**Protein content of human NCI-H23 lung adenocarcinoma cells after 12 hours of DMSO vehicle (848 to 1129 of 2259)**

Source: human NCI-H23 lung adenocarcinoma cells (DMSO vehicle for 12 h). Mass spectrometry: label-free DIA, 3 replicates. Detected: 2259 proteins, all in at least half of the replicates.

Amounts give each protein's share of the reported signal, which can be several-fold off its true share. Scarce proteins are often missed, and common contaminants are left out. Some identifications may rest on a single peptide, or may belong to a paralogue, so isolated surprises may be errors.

DNAJC2 [0.016%]
AP2B1/AP1B1 [0.015%]
DHX57 [0.015%]
MTA2 [0.015%]
ANP32E [0.015%]
CAVIN1 [0.015%]
DNAJA1 [0.015%]
RRP1 [0.015%]
TRA2A [0.015%]
RTRAF [0.015%]
NARS1 [0.015%]
ANXA6 [0.015%]
CXADR [0.015%]
FKBP2 [0.015%]
RAVER1 [0.015%]
XPOT [0.015%]
SFN [0.015%]
SYPL1 [0.015%]
PLIN3 [0.015%]
DR1 [0.015%]
APEH [0.015%]
UTP20 [0.015%]
PMPCA [0.015%]
UBAP2L [0.015%]
ATXN2L [0.015%]
CPSF6 [0.015%]
ICAM1 [0.015%]
GAR1 [0.015%]
SPR [0.015%]
TK1 [0.015%]
SRP9 [0.015%]
UMPS [0.015%]
RAB5C [0.015%]
IQGAP1 [0.015%]
ACTR1A [0.015%]
UBLCP1 [0.015%]
KDM2A [0.015%]
ZNF207 [0.015%]
PRPF6 [0.015%]
FLNB [0.015%]
PYCR1/PYCR2 [0.015%]
USP39 [0.015%]
AFG3L2 [0.015%]
AK4 [0.015%]
CEBPZ [0.015%]
KRR1 [0.014%]
HNRNPF [0.014%]
SART1 [0.014%]
FTSJ3 [0.014%]
LETM1 [0.014%]
ATP6V1A [0.014%]
PAPSS2 [0.014%]
TUBG2/TUBG1 [0.014%]
CCT6B [0.014%]
POLDIP2 [0.014%]
RAB6B/RAB6A [0.014%]
HP1BP3 [0.014%]
CYFIP1/CYFIP2 [0.014%]
ECH1 [0.014%]
NRDC [0.014%]
ESYT1 [0.014%]
MYOF [0.014%]
AURKA [0.014%, seen in 2 of 3]
RPL32 [0.014%]
DDI2 [0.014%]
SEC22B [0.014%]
ME2 [0.014%]
DDX23 [0.014%]
CDV3 [0.014%]
PMVK [0.014%]
SPCS2 [0.014%]
ZBTB9 [0.014%]
HNRNPA3 [0.014%]
CBX2 [0.014%, seen in 2 of 3]
PRPF3 [0.014%]
PFKM/PFKL [0.014%]
FARSB [0.014%]
BTF3 [0.014%]
HAT1 [0.014%]
PEA15 [0.014%]
SNRPE [0.014%]
KIF1A [0.014%]
SAMM50 [0.014%, seen in 2 of 3]
PFDN4 [0.014%]
GPD2 [0.014%]
SEPTIN9 [0.014%]
XPO5 [0.014%]
PNN [0.014%]
EDF1 [0.014%]
ADSL [0.014%]
AASDHPPT [0.014%]
RAB2A [0.014%]
ALDH1B1 [0.013%]
COMT [0.013%]
CHORDC1 [0.013%]
CTNNA2/CTNNA1 [0.013%]
PSMD12 [0.013%]
COX20 [0.013%]
PREP [0.013%]
MAP2K2 [0.013%]
SOD1 [0.013%]
KIF2C [0.013%]
TOMM70 [0.013%]
DYNLL1/DYNLL2 [0.013%]
AP1M1 [0.013%]
CAPN2 [0.013%]
U2SURP [0.013%]
DDX56 [0.013%]
SHMT1 [0.013%]
GRHPR [0.013%]
SEC13 [0.013%]
CALD1 [0.013%]
PPME1 [0.013%]
METTL1 [0.013%]
UTP18 [0.013%]
PFDN1 [0.013%]
MTREX [0.013%]
PSMD5 [0.013%]
ACSL3 [0.013%]
EIF2S2 [0.013%]
POR [0.013%]
HGH1 [0.013%]
KIF4A/KIF4B [0.013%]
ADSS2 [0.013%]
HSP90AB4P [0.013%]
LAP3 [0.013%]
ARHGEF2 [0.013%]
PTPN11 [0.013%, seen in 2 of 3]
PRPF4 [0.013%]
CD2BP2 [0.013%]
EIF3D [0.013%]
DLD [0.013%]
VKORC1 [0.013%]
ZC3H15 [0.013%]
TUBA3E [0.013%]
POLR2E [0.013%, seen in 2 of 3]
ZNF428 [0.013%]
ETFA [0.013%]
SMC4 [0.013%]
PPP1R18 [0.013%]
SCP2 [0.013%]
BLMH [0.013%]
VAT1 [0.013%]
EIF5 [0.013%]
CTBP2/CTBP1 [0.013%]
GGCT [0.013%]
CPSF7 [0.013%]
SAE1 [0.013%]
ARPC2 [0.013%]
WDR12 [0.013%]
HADHA [0.013%]
RPA1 [0.013%]
ACIN1 [0.013%]
SRPRB [0.013%]
EXOSC6 [0.013%]
DDX46 [0.013%]
ATG7 [0.012%]
DYNC1I2 [0.012%]
AP3B1 [0.012%]
DAP3 [0.012%]
M6PR [0.012%]
COPG1/COPG2 [0.012%]
GSN [0.012%]
EXOSC2 [0.012%]
MT-ATP6 [0.012%]
RBM12 [0.012%]
COPS8 [0.012%]
HEATR3 [0.012%]
PSMA2 [0.012%]
SLC2A14/SLC2A3 [0.012%]
MOB1B/MOB1A [0.012%]
FDXR [0.012%]
GCLM [0.012%]
GNG12 [0.012%]
SMU1 [0.012%]
HIBCH [0.012%]
PGP [0.012%, seen in 2 of 3]
VAMP2/VAMP3 [0.012%]
PSMD9 [0.012%]
PMPCB [0.012%]
XRN2 [0.012%]
TBL3 [0.012%]
ATP5PO [0.012%]
RPL23A [0.012%]
BCCIP [0.012%]
IFT27 [0.012%]
RFC4 [0.012%]
DUSP12 [0.012%]
UFD1 [0.012%]
IGF2BP3 [0.012%]
NDUFS2 [0.012%]
DNM1L [0.012%]
MRPS23 [0.012%]
PTCD3 [0.012%]
SERPINB6/SERPINB8 [0.012%]
NUDT4/NUDT10/NUDT11/… [0.012%, seen in 2 of 3]
TBCD [0.012%]
TSR1 [0.012%]
SLC2A1 [0.012%]
ADK [0.012%, seen in 2 of 3]
ERC1 [0.012%, seen in 2 of 3]
MTX1 [0.012%]
LARP1B/LARP1 [0.012%]
COPS3 [0.012%]
SYT4 [0.012%]
IMP3 [0.012%]
LSM8 [0.012%]
AGFG1 [0.012%]
PFN2 [0.012%]
HK1 [0.012%]
CZIB [0.012%]
VPS4B [0.012%]
NOC2L [0.012%]
RDH11 [0.012%]
LRRC40 [0.012%]
CMPK1 [0.012%]
DIABLO [0.012%]
AP1G1 [0.012%]
CDC20 [0.011%]
GMPR2 [0.011%]
COPB1 [0.011%]
BAX [0.011%]
GPX4 [0.011%]
TWF1 [0.011%]
AAMP [0.011%]
UBE2K [0.011%]
CAPNS1 [0.011%]
TRIM25 [0.011%]
RPL7L1 [0.011%]
SRP72 [0.011%]
SCO1 [0.011%]
SRSF5 [0.011%]
GPHN [0.011%]
SAFB2 [0.011%]
GEMIN5 [0.011%]
RAD50 [0.011%]
WDR36 [0.011%]
TPR [0.011%]
TYMS [0.011%]
RBM17 [0.011%]
TXNDC9 [0.011%]
DHFR [0.011%]
COX17 [0.011%, seen in 2 of 3]
PRDX4 [0.011%]
GALK1 [0.011%, seen in 2 of 3]
GPATCH4 [0.011%]
HMGA1 [0.011%]
FBXO22 [0.011%]
RBM8A [0.011%, seen in 2 of 3]
RBM15 [0.011%]
ASPSCR1 [0.011%]
KDM1A [0.011%]
ANXA4 [0.011%]
RAB13 [0.011%]
TRA2B [0.011%]
ABCE1 [0.011%]
ARL1 [0.011%]
PQBP1 [0.011%]
GNS [0.011%]
PRKAR2A [0.011%]
NUDT21 [0.011%]
PDHB [0.011%]
CAPRIN1 [0.011%]
SNX12 [0.011%]
NUP85 [0.011%]
TARDBP [0.011%]
LAS1L [0.011%]
MRPL12 [0.011%]
H2AC6/H2AC25/H2AC4 [0.011%]
GATAD2B [0.011%]
UBE2A [0.011%]
HSPA14 [0.011%]
RO60 [0.011%]
VPS29 [0.011%]
CPT1A [0.011%]
HDGF [0.011%]
EMC1 [0.011%]
ATP6V1B2 [0.011%]
OXSR1 [0.011%]
Polr2F [0.011%, seen in 2 of 3]
IGF2BP2 [0.011%]
MYO1C [0.011%]